# Nol10, Nucleolar protein 10 in Mus musculus

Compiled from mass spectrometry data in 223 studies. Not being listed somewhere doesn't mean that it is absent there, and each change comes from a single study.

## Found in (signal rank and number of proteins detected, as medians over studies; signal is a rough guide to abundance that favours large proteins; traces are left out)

• E0771 cells  #890 of 6000 (1 study)
• activated CD4+ T cells  #820 of 4600 (2 studies, 680 to 960)
• ML-1 cells  #1000 of 7000 (1 study)
• MH22a cells  #1100 of 6300 (1 study)
• N9 microglia  #1100 of 6300 (1 study)
• gastruloids  #1100 of 5000 (1 study)
• lymph node T cells  #1500 of 7000 (1 study)
• spermatocytes  #1500 of 7000 (1 study)
• hepatoma cells  #1700 of 8600 (1 study)
• LLC cells  #1300 of 5500 (1 study)
• IMG microglial cells  #1600 of 7700 (2 studies, 1400 to 1800)
• CGR8 cells  #1400 of 6000 (1 study)
• primary myoblasts  #1400 of 5000 (2 studies, 790 to 2000)
• CLU177 cells  #1300 of 4100 (1 study)
• preCFU-E bone marrow progenitors  #1300 of 4400 (1 study)
• Th2 cells  #1700 of 7200 (2 studies, 1500 to 1900)
• embryonic stem cells  #1400 of 4900 (24 studies, middle half 1200 to 1700)
• NSC-34 cells  #1600 of 6300 (1 study)
• BMA3.1A7 cells  #1500 of 5500 (1 study)
• Neuro-2a cells  #1700 of 6900 (3 studies, 1000 to 1800)
• head  #1600 of 5800 (1 study)
• intestine  #1900 of 8000 (1 study)
• naive CD4+ T cells  #1400 of 4200 (2 studies, 910 to 1800)
• retinal progenitor cells  #1500 of 4700 (1 study)
• blood progenitor cells  #2100 of 8300 (1 study)
• CD8+ T cells  #1900 of 6600 (13 studies, middle half 1500 to 2100)
• activated B cells  #2000 of 7800 (2 studies, 1700 to 2400)
• J774A.1 cells  #1800 of 5900 (1 study)
• spinal cord neural stem cells  #1700 of 5400 (1 study)
• muscle satellite cells  #1200 of 2700 (1 study)
• preMegE bone marrow progenitors  #1600 of 4200 (1 study)
• T cells  #1900 of 6100 (3 studies, 1700 to 2300)
• Th17 cells  #1700 of 4600 (2 studies)
• cytotoxic T cells  #2100 of 6600 (5 studies, 1100 to 2200)
• spermatogonia  #2000 of 5900 (2 studies, 1500 to 2500)
• anterior presomitic mesoderm  #2300 of 7500 (1 study)
• B16-F10 cells  #2300 of 7400 (1 study)
• BV-2 cells  #2100 of 6200 (3 studies, 1300 to 3300)
• muscle stem cells  #2200 of 6900 (1 study)
• immortalized macrophages  #1900 of 4900 (1 study)
• MIN6 cells  #2500 of 8300 (1 study)
• mIMCD-3 cells  #1900 of 5100 (2 studies, 1700 to 2200)
• RAW264.7 cells  #2000 of 5300 (3 studies, 1400 to 2100)
• T-cell blasts  #1800 of 4100 (1 study)
• CD4+ T cells  #2400 of 7100 (7 studies, 1800 to 3100)
• somites  #2500 of 7500 (1 study)
• posterior presomitic mesoderm  #2500 of 7400 (1 study)
• pluripotent stem cells  #2500 of 7000 (1 study)
• LM3 cells  #2300 of 5800 (1 study)
• embryo  #2300 of 5400 (2 studies, 1600 to 2900)
• naive CD8+ T cells  #2100 of 4700 (2 studies, 1200 to 3000)
• spleen B cells  #2400 of 5900 (2 studies, 2400 to 2500)
• NIH-3T3 cells  #2200 of 4900 (7 studies, 1500 to 2900)
• Ba/F3 cells  #2300 of 5300 (2 studies, 2000 to 2600)
• MEF cells  #2300 of 5100 (1 study)
• kidney medullary cells  #2200 of 4200 (1 study)
• Hoxb8 progenitor cells  #2300 of 4800 (1 study)
• pancreatic cancer organoids  #2400 of 5100 (1 study)
• immortalized bone marrow-derived macrophages  #2600 of 5700 (2 studies, 2000 to 3200)
• mammary tumor cells  #1800 of 2700 (1 study)
• B cells  #2800 of 6800 (2 studies, 2700 to 2900)
• embryonic fibroblasts  #2700 of 6500 (16 studies, middle half 2100 to 3400)
• Y1 cells  #2000 of 3400 (1 study)
• Pfa1 cells  #2200 of 4100 (1 study)
• tenocytes  #2800 of 6200 (1 study)
• bEnd.3 cells  #2700 of 5600 (1 study)
• Pfa1 embryonic fibroblasts  #1900 of 2800 (1 study)
• blastocyst  #2400 of 4400 (3 studies, 2000 to 2700)
• lung adenocarcinoma cells  #2800 of 5500 (1 study)
• fibroblasts  #3000 of 6400 (2 studies, 1600 to 4400)
• neural stem cells  #3000 of 6200 (2 studies, 2100 to 3900)
• spleen  #3400 of 8100 (7 studies, 1400 to 4700)
• B16 cells  #2900 of 5600 (1 study)
• Hepa 1-6 cells  #3400 of 7800 (1 study)
• colon epithelial cells  #3000 of 6200 (2 studies, 1700 to 4300)
• small cell lung cancer cells  #2900 of 5700 (1 study)
• osteoclasts  #2300 of 3400 (1 study)
• bone marrow-derived macrophages  #3500 of 7800 (3 studies, 3300 to 5400)
• marginal zone B cells  #2800 of 4900 (1 study)
• splenic marginal zone B cells  #2800 of 4900 (1 study)
• bone marrow monocytes  #2700 of 4200 (1 study)
• cortical neurons  #3000 of 5200 (2 studies, 2800 to 3100)
• spinal cord macrophages  #3800 of 8400 (1 study)
• hepatocytes  #3500 of 7100 (2 studies, 3400 to 3600)
• pancreatic cancer cells  #3500 of 7100 (1 study)
• bone marrow pro/pre-B cells  #2700 of 4200 (1 study)
• cortical astrocytes  #3400 of 6500 (1 study)
• iKras PDAC cells  #3000 of 5100 (1 study)
• natural killer cells  #2900 of 4600 (2 studies, 2800 to 3000)
• microglia  #3600 of 7000 (3 studies, 1100 to 4400)
• lung tumor  #3200 of 5500 (1 study)
• intestinal organoids  #2900 of 4600 (1 study)
• ovary  #3900 of 7900 (1 study)
• spinal cord stem cell cultures  #3100 of 4900 (1 study)
• C2C12 cells  #3400 of 6100 (2 studies)
• GT1-7 cells  #2900 of 4200 (1 study)
• embryo head  #3800 of 7400 (1 study)
• AML cells  #3400 of 5600 (1 study)
• AML12 cells  #3500 of 5800 (2 studies, 2600 to 4400)
• MutuDC cells  #3700 of 6400 (1 study)
• hematopoietic progenitor cells  #3800 of 6600 (1 study)
• mast cells  #3900 of 6600 (1 study)
• colon epithelium (Mus musculus with Citrobacter rodentium)  #4000 of 6300 (1 study)
• mini-oocytes  #3900 of 6000 (1 study)
• neocortex  #3600 of 5100 (1 study)
• femur  #4000 of 6200 (1 study)
• pancreatic epithelial cells  #3700 of 5400 (1 study)
• thymus  #4500 of 7900 (2 studies, 3600 to 5400)
• colon  #5200 of 9400 (2 studies, 4500 to 5800)
• kidney  #4500 of 6800 (3 studies, 1100 to 6600)
• lung fibroblasts  #4600 of 7100 (1 study)
• pancreas  #5000 of 7900 (1 study)
• liver  #5100 of 7800 (3 studies, 4100 to 5800)
• testis  #5500 of 8900 (2 studies, 4200 to 6700)
• glomeruli  #6600 of 9700 (1 study)
• brain  #7100 of 11000 (1 study)

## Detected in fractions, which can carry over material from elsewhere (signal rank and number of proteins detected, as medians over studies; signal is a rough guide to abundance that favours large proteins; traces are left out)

• embryonic stem cells, mitotic chromosomes  #280 of 3100 (1 study)
• embryonic stem cells, chromatin  #310 of 3500 (5 studies, 260 to 500)
• embryonic stem cells, nucleus  #400 of 4900 (2 studies, 220 to 570)
• pluripotent stem cells, chromatin  #460 of 5600 (1 study)
• early differentiated embryonic stem cells, chromatin  #480 of 4200 (1 study)
• epiblast stem cells, chromatin  #600 of 4000 (1 study)
• leptotene/zygotene spermatocytes, chromatin  #400 of 1700 (1 study)
• C2C12 cells, nucleus  #880 of 5800 (1 study)
• mesothelial cells, membranes  #930 of 6000 (1 study)

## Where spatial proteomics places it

• nucleus, non-chromatin  E14TG2a cells
• nucleus  RAW264.7 cells

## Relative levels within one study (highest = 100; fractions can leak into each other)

• blastocyst 100, morula 63, 8-cell embryo 48, MII oocytes 28, down to late 2-cell embryo 18
• BV-2 cells 100, microglia 33, cultured microglia 4
• paw skin 100, dorsal root ganglion 3
• fractions of neural stem cells: nucleus 100, whole 28, cytosol 27

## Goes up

• 8-cell embryo vs 4-cell embryo, in mouse oocytes and preimplantation embryos: 2.5× (n=3)
• LPS + IL-4 stimulation vs naive, in primary B cells from mouse lymph nodes, activated in culture: 2.4× (n=3)
• activated vs naive, in primary B cells from mouse lymph nodes: 2.5× (n=3)
• LPS and IL-4 (24 h) vs naive, in CD19+ B cells sorted from lymph nodes of adult C57BL/6 mice: 1.9× (n=3)
• anti-CD40 + IL-4 (40 h) vs naive, in B cells purified from lymph nodes of adult C57BL/6 mice: 1.7× (n=3)
• anti-IgM (40 h) vs naive, in B cells purified from lymph nodes of adult C57BL/6 mice: 1.7× (n=3)
• anti-IgM + anti-CD40 (40 h) vs naive, in B cells purified from lymph nodes of adult C57BL/6 mice: 2× (n=3)
• anti-IgM + anti-CD40 + IL-4 (40 h) vs naive, in B cells purified from lymph nodes of adult C57BL/6 mice: 1.9× (n=3)
• anti-IgM + IL-4 (40 h) vs naive, in B cells purified from lymph nodes of adult C57BL/6 mice: 1.7× (n=3)
• blastocyst vs full-grown oocyte, in blastocysts from C57BL/6J female x PWK/PhJ male mice, cultured in vitro from 8-cell embryos vs full-grown oocytes of C57BL/6J female mice: quantified only in Blastocyst (n=2)
• leukemia with heterozygous mutant IL7R vs control pro/pre-B cells, in sorted CD45-intermediate B220-intermediate IgM-negative pro- and pre-B cell precursors from bone marrow of mice: 1.6× (n=3)
• leukemia with homozygous mutant IL7R vs control pro/pre-B cells, in sorted CD45-intermediate B220-intermediate IgM-negative pro- and pre-B cell precursors from bone marrow of mice: 1.7× (n=3)
• CD3/CD28 activation for 24 h vs non-stimulated, empty vector, in primary CD4+ T cells from mice transduced with an empty vector: 1.7× (n=4)
• CD3/CD28 activation for 48 h vs non-stimulated, empty vector, in primary CD4+ T cells from mice transduced with an empty vector: 1.9× (n=4)
• CD3/CD28 stimulation for 48 h vs not stimulated, Foxk1 knockout, in CD8+ T cells from wild-type mice: 1.8× (n=4)
• wild-type C. rodentium-attached cells (6 dpi) vs uninfected, in EpCAM+ colonic epithelial cells sorted from distal colon of C57BL/6 mice: 1.5× (n=3)
• CRM12 C. rodentium-attached cells (6 dpi) vs uninfected, in EpCAM+ colonic epithelial cells sorted from distal colon of C57BL/6 mice: 1.6× (n=3)
• Beng50 vs untreated, wild-type cells, in cultured mouse cells with wild-type ZNG1: 1.5× (n=4)
• CYLD-deficient vs wild-type, day 3 of reprogramming, in mouse embryonic fibroblasts and early iPSC colonies during reprogramming with Yamanaka factors: 1.6× (n=3)
• CYLD-deficient vs wild-type, day 4 of reprogramming, in mouse embryonic fibroblasts and early iPSC colonies during reprogramming with Yamanaka factors: 2.3× (n=3)
• day 3 vs day 0 of reprogramming, CYLD-deficient, in mouse embryonic fibroblasts and early iPSC colonies during reprogramming with Yamanaka factors: 2.3× (n=3)
• extracellular Kdo2-lipid A (1 ng/mL, 24 h) vs untreated, in immortalized bone-marrow-derived macrophages from mice: 2.8× (n=3)
• Pam3CSK4 priming then transfected Kdo2-lipid A vs untreated, in immortalized bone-marrow-derived macrophages from mice: 2.6× (n=3)
• wild-type Citrobacter rodentium infection vs uninfected, in intestinal epithelial cells isolated from the colon of mice: 2.2× (n=2)
• liver-specific Lonp1 knockout vs wild type, in liver of mice: 2.4× (n=3)
• low arginine vs normal arginine medium, both with DMSO, in mouse MBEC4 brain microvascular endothelial cells: 1.5× (n=3)
• low arginine vs normal arginine medium, both with GCN2iB, in mouse MBEC4 brain microvascular endothelial cells: 1.6× (n=3)
• osmotic stress (sucrose 450 mosm/L, 24 h) vs control medium, both mock transfected, in mouse embryonic fibroblast (MEF) cells: 2.2× (n=5)
• osmotic stress (sucrose 450 mosm/L, 24 h) vs control medium, both Bpgm knockdown, in mouse embryonic fibroblast (MEF) cells: 1.9× (n=5)
• Ndufs4 knockout vs non-targeting control, in allograft tumors of mouse melanoma cells grown in C57BL/6 mice: 1.4× (n=4)
• 24 h activation with anti-CD3/CD28 vs resting, young mice, in naive CD4+ T cells purified from spleens of mice: 9.6× (n=3)
• siRNA knockdown vs negative control siRNA, in cultured NG2-positive pericytes from mouse skin: 1.7× (n=3)

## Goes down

• Compound 27 Elovl1 inhibitor (7 days) vs vehicle, in membrane fraction of bone marrow cells from INR leukemic mice co-cultured with bone marrow endothelial cells: 2.2× (n=3)
• 4 weeks vs 1 week of age, in brain of C57BL/6J mice: 2.1× (n=9)
• 24 h starvation vs untreated, in cultured Kras-driven mouse cancer cells (PMXS vector control line): 1.3× (n=3)
• C. rodentium-attached vs non-attached cells, wild-type infection at 6 dpi, in EpCAM+ colonic epithelial cells sorted from distal colon of C57BL/6 mice: 2.2× (n=3)
• C. rodentium-attached vs non-attached cells, CRM12 infection at 6 dpi, in EpCAM+ colonic epithelial cells sorted from distal colon of C57BL/6 mice: 1.7× (n=3)
• cycloheximide (12 h) vs untreated (12 h), in cultured early preimplantation embryos of mice: 17× (n=2)
• 120 h vs 0 h, in mouse embryonic stem cell-derived gastruloids: 1.5× (n=3)
• medium from Atg7 knockout adipocytes vs medium from wild type adipocytes, both on high-fat diet, in medium conditioned for 24 h by gonadal white adipose tissue adipocytes from high-fat-diet-fed mice: 1.7× (n=4)
• differentiated enterocyte-like state (Wnt inhibition with IWP-2) vs crypt-like state (Wnt stimulation with CHIR99021), in mini-gut organoids grown from mouse Lgr5+ intestinal stem cells in Matrigel: 4.6× (n=3)
• differentiated (Wnt inhibition, IWP-2) vs crypt-like (Wnt stimulation, CHIR99021), in mini-gut organoids grown in Matrigel from mouse Lgr5+ intestinal stem cells: 4.4× (n=3)
• 4 weeks vs 1 week of age, in kidney of C57BL/6J mice: 1.7× (n=10)
• 32 °C vs 37 °C, both in 350 mOsm/l medium, in quiescent primary lung fibroblasts from mice, grown to confluence in culture: 1.4× (n=2)
• poly(I:C) (10 µg/ml, 24 h) vs untrained, in macrophages differentiated in culture from mouse Hoxb8 progenitors with M-CSF: 1.6× (n=4)
• E15.5 vs E14, in neocortex lysate of CD-1 mice: 1.8× (n=3)
• valinomycin vs vehicle, in mouse NIH-3T3 fibroblasts: 1.7× (n=3)
• postnatal day 5 vs day 2, in oocytes isolated from mouse ovaries: 2.8× (n=6)
• ERK inhibitor (24 h) vs DMSO, in primary myoblasts isolated from mouse gastrocnemius muscle and expanded in culture: 2.1× (n=3)
• early pachytene vs zygotene spermatocytes, in sorted male germ cells from mouse testis: 2× (n=3)
• early diplotene vs late pachytene spermatocytes, in sorted male germ cells from mouse testis: 4.1× (n=3)

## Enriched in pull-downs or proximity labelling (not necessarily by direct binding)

• Mta2-GFP pull-down vs untagged control pull-down, both after Mbd3 deletion, in anti-GFP pull-downs from nuclear extracts of mouse E14 embryonic stem cells: quantified only in Mta2 bait Mbd3 deleted (n=3, technical repeats)
• flow-sorted mitotic chromosomes vs mitotic lysate pellet, in mitotic lysate pellet of metaphase-arrested mouse E14Tg2a embryonic stem cells: 5.3× (n=3)
• EU-labelled vs no-EU control, 0 h of NANOG degradation, in EU-RNA click-chemistry pull-downs from mouse embryonic stem cells: 3× (n=3)
• EU-labelled vs no-EU control, 2 h of NANOG degradation, in EU-RNA click-chemistry pull-downs from mouse embryonic stem cells: 3.3× (n=3)
• EU-labelled vs no-EU control, 6 h of NANOG degradation, in EU-RNA click-chemistry pull-downs from mouse embryonic stem cells: 2.3× (n=3)
• POLE3-TurboID pull-down vs control, in streptavidin pull-downs of biotinylated proteins from S-phase synchronized mouse NIH3T3 cells: 25× (n=2)

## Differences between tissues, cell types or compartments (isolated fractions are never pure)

• nucleus vs whole cell input, in mouse neural stem cells: 3.6× higher (n=4)
• nucleus vs cytosol, in mouse neural stem cells: 3.7× higher (n=4)
• TIS vs parental cell lysate, in Mus musculus T-cell blasts: 16× lower (n=3)
• exosomes vs parental cell lysate, in Mus musculus T-cell blasts: 12× lower (n=3)
• TIS vs parental cell lysate, in Mus musculus T-cell blasts: 7.9× lower (n=3)

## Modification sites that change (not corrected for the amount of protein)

• S475 phosphorylation (Q5RJG1): LY2090314 (100 nM, 20 min) vs DMSO, in mouse 3T3-L1 adipocytes differentiated in culture: 1.5× higher (n=4)
• S475 phosphorylation (Q5RJG1): HBSS starvation (1 h) vs fed DMEM, in ULK1-re-expressing cells, in ULK1/ULK2 double knockout mouse embryonic fibroblasts: 1.6× lower (n=5)